**Mrpl45 – Large ribosomal subunit protein mL45 in Mus musculus**

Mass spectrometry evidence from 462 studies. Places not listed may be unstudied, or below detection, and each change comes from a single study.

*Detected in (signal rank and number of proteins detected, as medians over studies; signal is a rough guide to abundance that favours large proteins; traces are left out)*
* MIN6 cells | rank 470 of 8300 (1 study)
* monocytic MDSCs | rank 440 of 1900 (1 study)
* muscle stem cells | rank 970 of 6900 (1 study)
* kidney tubules | rank 1100 of 6100 (2 studies, 1000 to 1300)
* intestinal organoids | rank 1100 of 5300 (2 studies, 850 to 1300)
* Th17 cells | rank 1200 of 6000 (1 study)
* hepatoma cells | rank 1500 of 8600 (1 study)
* MEF cells | rank 1100 of 5100 (1 study)
* quadriceps muscle | rank 1100 of 4700 (2 studies, 800 to 1400)
* heart left ventricle | rank 1100 of 4600 (4 studies, 650 to 1700)
* colon epithelium (Mus musculus with Citrobacter rodentium) | rank 1400 of 6300 (1 study)
* left atrium | rank 1300 of 5300 (2 studies, 1000 to 1600)
* brown adipose tissue | rank 1300 of 4600 (9 studies, middle half 1000 to 1400)
* intestinal epithelial cells | rank 1600 of 7300 (1 study)
* activated CD4+ T cells | rank 1300 of 4600 (2 studies, 1200 to 1400)
* small intestine epithelium | rank 1400 of 4900 (1 study)
* B16-F10 cells | rank 1700 of 7400 (1 study)
* left ventricle | rank 1400 of 4800 (5 studies, 910 to 1500)
* right atrium | rank 1500 of 5500 (2 studies, 1100 to 1900)
* right ventricle | rank 1500 of 4900 (3 studies, 1300 to 1500)
* adipose tissue | rank 1700 of 6500 (1 study)
* Y1 cells | rank 1200 of 3400 (1 study)
* C2C12 myotubes | rank 1300 of 3800 (3 studies, 1300 to 1800)
* diaphragm | rank 1700 of 6100 (1 study)
* hepatocytes | rank 1800 of 6600 (3 studies, 910 to 2300)
* Neuro-2a cells | rank 1800 of 6900 (3 studies, 1700 to 2300)
* cardiomyocytes | rank 1400 of 3900 (2 studies, 1000 to 1800)
* heart | rank 1400 of 4100 (27 studies, middle half 1200 to 1800)
* IMG microglial cells | rank 2000 of 7700 (2 studies, 1500 to 2500)
* neuroblastoma tumor | rank 2000 of 8200 (2 studies, 1900 to 2200)
* pluripotent stem cells | rank 1900 of 7000 (1 study)
* mIMCD-3 cells | rank 1600 of 5100 (2 studies, 1600 to 1700)
* gastrocnemius muscle | rank 1400 of 3400 (3 studies, 1300 to 1500)
* soleus muscle | rank 1700 of 4800 (5 studies, 1400 to 1700)
* muscle-tendon junction | rank 1400 of 3400 (1 study)
* C2C12 cells | rank 1900 of 6100 (2 studies, 1800 to 1900)
* primary myoblasts | rank 1700 of 5000 (2 studies, 1400 to 2100)
* tibialis anterior muscle | rank 1200 of 2500 (2 studies, 1100 to 1400)
* hematopoietic progenitor cells | rank 2000 of 6600 (1 study)
* glomerulus | rank 1600 of 4200 (3 studies, 1600 to 2500)
* neural stem cells | rank 2000 of 6500 (2 studies, 1800 to 2300)
* colon epithelial cells | rank 1700 of 4700 (5 studies, 1400 to 3200)
* colon (Mus musculus with Citrobacter rodentium) | rank 1700 of 4700 (1 study)
* BV-2 cells | rank 2000 of 6200 (3 studies, 760 to 2600)
* kidney medullary cells | rank 1700 of 4200 (1 study)
* pancreatic epithelial cells | rank 1900 of 5400 (1 study)
* kidney | rank 2000 of 5800 (19 studies, middle half 1300 to 2400)
* J774A.1 cells | rank 2000 of 5900 (1 study)
* hippocampal neurons | rank 2300 of 7300 (2 studies, 2200 to 2300)
* GT1-7 cells | rank 1700 of 4200 (1 study)
* cortical neurons | rank 2000 of 5800 (6 studies, 250 to 3400)
* blastocyst | rank 1900 of 5200 (2 studies, 1500 to 2300)
* intestine | rank 2400 of 7600 (3 studies, 2000 to 3900)
* immortalized bone marrow-derived macrophages | rank 1800 of 4300 (4 studies, 1600 to 2000)
* colon | rank 2300 of 7500 (5 studies, 2100 to 4500)
* cultured hippocampal neurons | rank 1800 of 4400 (1 study)
* skeletal muscle fibers | rank 1200 of 1800 (1 study)
* N9 microglia | rank 2200 of 6300 (1 study)
* heart infarct border zone | rank 1500 of 2900 (1 study)
* NSC-34 cells | rank 2200 of 6300 (1 study)
* CD8+ T cells | rank 2300 of 6800 (10 studies, middle half 1800 to 3100)
* thymus | rank 2500 of 7800 (3 studies, 2100 to 2800)
* intestinal crypts | rank 1700 of 3800 (2 studies, 1500 to 1900)
* cardiac outflow tract | rank 2200 of 6200 (1 study)
* astrocytes | rank 2200 of 6200 (1 study)
* mini-oocytes | rank 2200 of 6000 (1 study)
* MH22a cells | rank 2200 of 6300 (1 study)
* reprogrammed hepatocytes | rank 1700 of 3800 (1 study)
* tenocytes | rank 2200 of 6200 (1 study)
* somites | rank 2500 of 7500 (1 study)
* oocytes | rank 2000 of 4700 (2 studies, 1800 to 2100)
* Hepa 1-6 cells | rank 2300 of 6100 (2 studies, 2100 to 2400)
* retinal progenitor cells | rank 2000 of 4700 (1 study)
* inhibitory forebrain neurons | rank 1800 of 3800 (1 study)
* gonadal white adipocytes | rank 2600 of 7600 (1 study)
* spinal cord stem cell cultures | rank 2600 of 7700 (1 study)
* liver | rank 2100 of 5300 (65 studies, middle half 1800 to 2600)
* induced regulatory T cells | rank 1800 of 3800 (1 study)
* activated B cells | rank 2600 of 7800 (2 studies, 2500 to 2800)
* anterior presomitic mesoderm | rank 2600 of 7500 (1 study)
* immortalized macrophages | rank 1800 of 3400 (2 studies, 1300 to 2200)
* pancreatic cancer cells | rank 2500 of 7100 (1 study)
* lymph node T cells | rank 2500 of 7000 (1 study)
* Pfa1 cells | rank 1900 of 4100 (1 study)
* small cell lung cancer cells | rank 2300 of 5700 (1 study)
* embryo head | rank 2600 of 7400 (1 study)
* jejunum | rank 2700 of 7600 (2 studies, 2400 to 2900)
* T cells | rank 2500 of 6800 (2 studies, 2200 to 2800)
* LM3 cells | rank 2300 of 5800 (1 study)
* fibroblasts | rank 2500 of 6400 (2 studies, 2400 to 2500)
* embryonic cerebral cortex | rank 2400 of 6200 (2 studies, 1900 to 3000)
* Ba/F3 cells | rank 2300 of 5300 (2 studies, 2100 to 2500)
* AML12 cells | rank 2400 of 5800 (2 studies)
* blood progenitor cells | rank 2900 of 8300 (1 study)
* NIH-3T3 cells | rank 2400 of 5700 (5 studies, 1800 to 3500)
* preCFU-E bone marrow progenitors | rank 2100 of 4400 (1 study)
* embryonic fibroblasts | rank 2600 of 6500 (18 studies, middle half 2200 to 3300)
* cancer-associated fibroblasts | rank 2400 of 5500 (1 study)
* paw skin | rank 2700 of 6900 (2 studies)
* primary hepatocytes | rank 2300 of 4900 (2 studies, 2100 to 2500)
* posterior presomitic mesoderm | rank 2800 of 7400 (1 study)
* primary neurons | rank 3100 of 9200 (1 study)
* proximal colon | rank 2500 of 5900 (1 study)
* skeletal muscle | rank 2000 of 3700 (10 studies, middle half 1400 to 2400)
* BMA3.1A7 cells | rank 2500 of 5500 (1 study)
* forebrain excitatory neurons | rank 2200 of 4700 (1 study)
* spermatogonia | rank 2600 of 5900 (2 studies, 2400 to 2700)
* macrophages | rank 2500 of 5500 (2 studies, 2000 to 2900)
* ovary | rank 2800 of 6900 (2 studies, 2400 to 3200)
* distal colon | rank 2600 of 6000 (1 study)
* embryonic stem cells | rank 2400 of 5000 (24 studies, middle half 2000 to 3000)
* KP-1 cells | rank 2000 of 3600 (1 study)
* CGR8 cells | rank 2600 of 6000 (1 study)
* preMegE bone marrow progenitors | rank 2200 of 4200 (1 study)
* osteoclasts | rank 2000 of 3400 (1 study)
* testis | rank 3200 of 8400 (3 studies, 2500 to 3700)
* CD4+ T cells | rank 2900 of 7100 (7 studies, 2400 to 3900)
* thalamus | rank 3300 of 8800 (1 study)
* ileum | rank 2700 of 6100 (1 study)
* Purkinje cells | rank 1800 of 2600 (1 study)
* pancreatic cancer organoids | rank 2500 of 5100 (1 study)
* gastruloids | rank 2500 of 5000 (1 study)
* RAW264.7 cells | rank 2600 of 5300 (3 studies, 2300 to 2600)
* hypothalamus | rank 2900 of 6700 (4 studies, 2600 to 3600)
* KPK cells | rank 2200 of 3700 (1 study)
* marginal zone B cells | rank 2500 of 4900 (1 study)
* spermatocytes | rank 3000 of 7000 (1 study)
* splenic marginal zone B cells | rank 2500 of 4900 (1 study)
* ML-1 cells | rank 3000 of 7000 (1 study)
* bone marrow-derived macrophages | rank 2900 of 6200 (7 studies, 620 to 3400)
* Hoxb8 progenitor cells | rank 2500 of 4800 (1 study)
* spinal cord neural stem cells | rank 2700 of 5400 (1 study)
* iKras PDAC cells | rank 2600 of 5100 (1 study)
* tendon | rank 2200 of 3600 (1 study)
* olfactory bulb | rank 2200 of 3600 (1 study)
* calvaria | rank 2500 of 4600 (1 study)
* RAW264.7 cells (Mus musculus with Streptococcus suis) | rank 2000 of 2800 (1 study)
* spleen B cells | rank 2900 of 5900 (2 studies, 2600 to 3200)
* striatum | rank 3100 of 6700 (4 studies, 2900 to 3900)
* neocortex | rank 2700 of 5100 (1 study)
* dorsal root ganglion | rank 3400 of 7900 (3 studies, 2300 to 4000)
* small intestine | rank 2900 of 6000 (2 studies, 2700 to 3100)
* spleen | rank 3500 of 8200 (6 studies, 2400 to 6000)
* subcutaneous adipose tissue | rank 3600 of 8700 (1 study)
* head | rank 3000 of 5800 (1 study)
* hippocampus | rank 3200 of 6300 (14 studies, middle half 2900 to 3600)
* mixed forebrain culture | rank 2300 of 3300 (1 study)
* sperm | rank 2700 of 4700 (2 studies, 2700 to 2800)
* forebrain | rank 3500 of 7600 (1 study)
* muscle | rank 2400 of 3500 (1 study)
* epididymal white adipose tissue | rank 3100 of 6200 (3 studies, 2100 to 3400)
* bEnd.3 cells | rank 2900 of 5300 (2 studies, 2500 to 3400)
* cerebral cortex | rank 3400 of 6900 (6 studies, 2800 to 4100)
* T-cell blasts | rank 2600 of 4100 (1 study)
* brain endothelial cells | rank 3000 of 5500 (3 studies, 2500 to 3700)
* gastric epithelial cells | rank 2700 of 4400 (1 study)
* brain | rank 3200 of 6300 (22 studies, middle half 3000 to 3700)
* Th2 cells | rank 3400 of 7200 (2 studies, 2800 to 4100)
* large intestine | rank 3500 of 7300 (1 study)
* round spermatids | rank 3400 of 7000 (1 study)
* naive CD4+ T cells | rank 2600 of 4200 (2 studies, 2300 to 3000)
* MutuDC cells | rank 3300 of 6400 (1 study)
* spinal cord macrophages | rank 3800 of 8400 (1 study)
* cortical cultures (Mus musculus with Human alphaherpesvirus 1) | rank 2600 of 4100 (1 study)
* stomach | rank 3600 of 7700 (3 studies, 3100 to 4600)
* visceral adipose tissue | rank 3900 of 8700 (1 study)
* embryo | rank 3100 of 5700 (1 study)
* activated splenocytes | rank 3000 of 5000 (1 study)
* cecum | rank 2800 of 4200 (1 study)
* cortical cultures | rank 2800 of 4200 (1 study)
* B cells | rank 3500 of 6800 (2 studies, 3300 to 3700)
* cytotoxic T cells | rank 3500 of 6600 (5 studies, 2400 to 4500)
* podocytes | rank 3700 of 7400 (1 study)
* full-grown oocytes | rank 2800 of 4200 (1 study)
* preosteoclasts | rank 3200 of 5600 (1 study)
* femur | rank 3400 of 6200 (1 study)
* LLC cells | rank 3200 of 5500 (1 study)
* Hoxb8-derived neutrophils | rank 2700 of 3900 (1 study)
* lung tumor | rank 3200 of 5500 (1 study)
* liver-recruited macrophages | rank 3000 of 4600 (1 study)
* subcutaneous white adipose tissue | rank 3600 of 6900 (2 studies, 3500 to 3800)
* cortical astrocytes | rank 3500 of 6500 (1 study)
* naive CD8+ T cells | rank 3000 of 4700 (2 studies, 2500 to 3500)
* CLU177 cells | rank 2800 of 4100 (1 study)
* midbrain | rank 3200 of 5100 (1 study)
* AML cells | rank 3300 of 5600 (1 study)
* pancreas | rank 3900 of 7400 (2 studies, 3800 to 3900)
* microglia | rank 3500 of 6100 (6 studies, 820 to 4300)
* lung fibroblasts | rank 3800 of 7100 (1 study)
* lung | rank 4100 of 8200 (6 studies, 3700 to 5300)
* retina | rank 4000 of 7700 (1 study)
* cortex | rank 3700 of 6700 (1 study)
* nucleus accumbens | rank 3400 of 5400 (1 study)
* kidney glomerulus | rank 4300 of 8800 (1 study)
* late 2-cell embryo | rank 3300 of 5200 (2 studies, 3300 to 3400)
* B16 cells | rank 3500 of 5600 (1 study)
* pancreatic islets | rank 4300 of 8400 (3 studies, 3100 to 4600)
* γδT17 cells | rank 3700 of 6100 (1 study)
* cerebellum | rank 3800 of 6500 (4 studies, 2600 to 4100)
* thoracic aorta | rank 4200 of 7900 (1 study)
* pelvis | rank 3700 of 6100 (1 study)
* cultured microglia | rank 4100 of 7000 (1 study)
* sciatic nerve | rank 4200 of 7100 (2 studies, 3600 to 4800)
* bone marrow inflammatory monocytes | rank 4200 of 6700 (1 study)
* prefrontal cortex | rank 4100 of 6200 (3 studies, 3200 to 4200)
* E0771 cells | rank 4100 of 6000 (1 study)
* peritoneal macrophages | rank 4600 of 6800 (1 study)
* glomeruli | rank 5600 of 9700 (1 study)

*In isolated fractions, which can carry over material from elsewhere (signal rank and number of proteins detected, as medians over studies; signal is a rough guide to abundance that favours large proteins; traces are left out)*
* macrophages, ribosomes | rank 180 of 1400 (1 study)
* brown adipose tissue, mitochondria | rank 410 of 2900 (2 studies, 370 to 440)
* neocortex, 80S ribosomes | rank 390 of 2200 (1 study)
* heart, mitochondria | rank 370 of 1300 (3 studies, 310 to 510)
* neocortex, polysomes | rank 490 of 2000 (1 study)
* brown adipocytes, mitochondria | rank 640 of 3200 (1 study)
* heart, decellularized extracellular matrix | rank 690 of 2600 (1 study)
* bone marrow, membranes | rank 1300 of 8900 (1 study)
* heart left ventricle, soluble fraction | rank 1100 of 5500 (1 study)
* mesothelial cells, membranes | rank 1300 of 6000 (1 study)
* gastrocnemius muscle, soluble fraction | rank 1100 of 4300 (1 study)
* heart, membranes | rank 1400 of 4900 (1 study)
* embryonic stem cells, nucleus | rank 1700 of 6700 (1 study)
* small intestinal epithelial cells, membranes | rank 1700 of 6400 (1 study)
* C2C12 cells, cytoplasm | rank 2000 of 6900 (1 study)

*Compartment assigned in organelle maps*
* mitochondrion | cortical neurons, primary neurons, liver, E14TG2a cells

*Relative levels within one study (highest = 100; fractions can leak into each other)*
* kidney 100, liver 80, brain 57
* kidney 100, thymus 40, spleen 33
* blastocyst 100, 8-cell embryo 34, morula 31, 4-cell embryo 22, down to late 1-cell embryo 20
* BV-2 cells 100, cultured microglia 23, microglia 7
* kidney 100, liver 88, brain 53
* heart 100, kidney 64, small intestine 61, large intestine 60, down to lung 14
* dorsal spinal cord 100, dorsal root ganglion 97, paw skin 72, sciatic nerve 16
* fractions of neural stem cells: nucleus 100, whole 67, cytosol 41
* fractions of 4T1 cells: motile vesicles 100, blebbisomes 67, 2800 g pellet 13, large extracellular vesicles 5, down to small extracellular vesicles 2

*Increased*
* LPS + IL-4 stimulation vs naive — primary B cells from mouse lymph nodes, activated in culture — 3× (n=3)
* activated vs naive — primary B cells from mouse lymph nodes — 2× (n=3)
* LPS and IL-4 (24 h) vs naive — CD19+ B cells sorted from lymph nodes of adult C57BL/6 mice — 1.9× (n=3)
* anti-CD40 (40 h) vs naive — B cells purified from lymph nodes of adult C57BL/6 mice — 1.7× (n=3)
* anti-CD40 + IL-4 (40 h) vs naive — B cells purified from lymph nodes of adult C57BL/6 mice — 2.8× (n=3)
* anti-IgM (40 h) vs naive — B cells purified from lymph nodes of adult C57BL/6 mice — 2.7× (n=3)
* anti-IgM + anti-CD40 (40 h) vs naive — B cells purified from lymph nodes of adult C57BL/6 mice — 2.8× (n=3); this study has 2 more such comparisons
* Ant2 knockout vs wild type — CD8 T cells from spleen of mice — quantified only in Ant2 knockout (n=5)
* CD3/CD28 stimulation for 48 h vs not stimulated, Foxk1 knockout — CD8+ T cells from wild-type mice — 1.9× (n=4)
* CYLD-deficient vs wild-type, day 4 of reprogramming — mouse embryonic fibroblasts and early iPSC colonies during reprogramming with Yamanaka factors — 1.6× (n=3)
* day 3 vs day 0 of reprogramming, wild-type — mouse embryonic fibroblasts and early iPSC colonies during reprogramming with Yamanaka factors — 1.9× (n=3)
* COX10 knockout vs wild type — gastrocnemius muscle of adult male mice — 2.6× (n=3)
* cardiac-specific Cox10 knockout vs wild type — heart of young mice — 1.4× (n=5)
* Lrpprc knockout vs control — Percoll-purified mitochondria from hearts of mice — 2.1× (n=3)
* 4 weeks vs 1 week of age — kidney of C57BL/6J mice — 1.5× (n=10)
* liver-specific Lonp1 knockout vs wild type — liver of mice — 1.8× (n=3)
* osmotic stress (sucrose 450 mosm/L, 24 h) vs control medium, both mock transfected — mouse embryonic fibroblast (MEF) cells — 1.7× (n=5)
* osmotic stress (sucrose 450 mosm/L, 24 h) vs control medium, both Bpgm knockdown — mouse embryonic fibroblast (MEF) cells — 1.8× (n=5)
* 4F mini-oocytes (day 21) vs in vivo fully grown oocytes — oocyte-like cells (mini-oocytes) induced in culture from mouse embryonic stem cells vs fully grown oocytes collected from ovaries of mice — 2.4× (n=3)
* 8F mini-oocytes (day 21) vs in vivo fully grown oocytes — oocyte-like cells (mini-oocytes) induced in culture from mouse embryonic stem cells vs fully grown oocytes collected from ovaries of mice — 2.1× (n=3)
* 24 h 2D culture of primary hepatocytes vs whole liver — primary hepatocytes isolated from liver of adult male C57BL/6NTac mice and 2D-cultured vs liver of adult male C57BL/6NTac mice — 3× (n=8)
* cold (5 °C) vs thermoneutral (30 °C), 3 weeks — subcutaneous white adipose tissue of male C57BL/6J mice — 2.7× (n=5)

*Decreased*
* Myc knockout vs control — splenic follicular B cells from mice, sorted and activated in culture with anti-IgM and IL-4 for 24 h — 1.6× (n=3)
* rapamycin vs no rapamycin, both with anti-IgM + anti-CD40 + IL-4 — primary B cells from mouse lymph nodes, activated in culture — 1.5× (n=3)
* high-fat diet vs normal chow diet — interscapular brown adipose tissue of mice — 1.4× (n=4)
* sorafenib vs DMSO — C2C12 mouse myotubes — 1.6× (n=3)
* Usp30 knockout vs wild type, IL-2 maintained — in vitro activated cytotoxic T lymphocytes from mouse, maintained in IL-2 — 2.8× (n=4)
* Usp30 knockout vs wild type, both restimulated with anti-CD3 for 4.5 h — in vitro activated cytotoxic T lymphocytes from mouse, maintained in IL-2 — 2.7× (n=4)
* Usp30 knockout vs wild type, both restimulated with anti-CD3 for 4.5 h plus cycloheximide — in vitro activated cytotoxic T lymphocytes from mouse, maintained in IL-2 — 3.6× (n=4)
* 1.5 mM IMT (48 h) vs untreated control — mouse embryonic fibroblasts — 4.4× (n=4)
* Bud23 knockout (Mck-Cre) vs Cre-negative littermate control — hearts of 26-day-old Bud23 fl/fl mice — 1.6× (n=3)
* Ssbp1 knockout vs control — ultrapure mitochondria isolated from hearts of 17-week-old mice — 2.5× (n=5)
* heterozygous Chchd10 mutant knock-in vs wild type — heart tissue of mice — 1.4× (n=4)
* Polrmt knockout vs control — Percoll-purified mitochondria from hearts of mice — quantified only in Polrmt control (n=9)
* Rbm20 P635L knock-in vs wild type — NP-40 soluble fraction of left ventricles of 14-17 week old mice — 1.3× (n=6)
* Rbm20 R636Q knock-in vs wild type — NP-40 soluble fraction of left ventricles of 14-17 week old mice — 1.5× (n=6)
* Pam3CSK4 priming then transfected Kdo2-lipid A vs untreated — immortalized bone-marrow-derived macrophages from mice — quantified only in Untreated (n=3)
* Pam3CSK4 priming then transfected lipid IVa vs untreated — immortalized bone-marrow-derived macrophages from mice — quantified only in Untreated (n=3)
* high-fat diet-induced obesity vs chow-fed control — inguinal white adipose tissue of adult male C57BL/6J mice — 1.7× (n=5)
* IMT vs vehicle, both on a chow diet — liver tissue of adult male C57BL/6N mice on a chow diet — 4.3× (n=3)
* IMT vs vehicle, both on a high-fat diet — liver tissue of adult male C57BL/6N mice on a high-fat diet — 4.4× (n=3)
* IMT vs vehicle, both on a chow diet — ultrapure mitochondria isolated from liver of adult male C57BL/6N mice on a chow diet — 4.6× (n=3)
* IMT vs vehicle, both on a high-fat diet — ultrapure mitochondria isolated from liver of adult male C57BL/6N mice on a high-fat diet — 4.4× (n=3)
* IL-4 and IL-33 vs untreated — cultured primary mouse mast cells — 1.5× (n=4)
* postnatal day 15 vs day 10 — oocytes isolated from mouse ovaries — 1.6× (n=6)
* Pkp2 conditional knockout vs control — right ventricle of mice — 1.5× (n=5)
* CAG-TFAM overexpression vs control — skeletal muscle of C57BL/6N mice — 3.9× (n=4)

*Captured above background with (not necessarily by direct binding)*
* SSBP1 antibody vs PABPC1 antibody — antibody-guided proximity-labeling pull-downs from mouse RAW264.7 macrophage cells — 2.7× (n=3)

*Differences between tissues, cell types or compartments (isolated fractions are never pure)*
* MoVes vs small EVs — extracellular vesicles from mouse 4T1 breast cancer cells — 45× higher (n=3)
* MoVes vs large EVs — extracellular vesicles from mouse 4T1 breast cancer cells — 18× higher (n=3)
* kidney vs brain — Mus musculus — 1.7× higher (n=2)
* kidney vs brain — Mus musculus — 1.9× higher (n=2)
* liver vs brain — Mus musculus — 1.4× higher (n=2)
* liver vs brain — Mus musculus — 1.6× higher (n=2)
* lung vs liver, ZT7 — Mus musculus nuclear extract — 2× lower (n=3)
* lung vs liver, ZT10 — Mus musculus nuclear extract — 2.5× lower (n=3)
* nucleus vs cytosol — mouse neural stem cells — 2.3× higher (n=4)
* tendon vs central muscle — soleus muscle of mice, dissected into parts — 2.2× lower (n=4)

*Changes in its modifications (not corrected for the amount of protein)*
* T45 phosphorylation (Q9D0Q7): long-acting glucagon analogue vs vehicle, chow diet — liver of mice — 1.8× higher (n=4)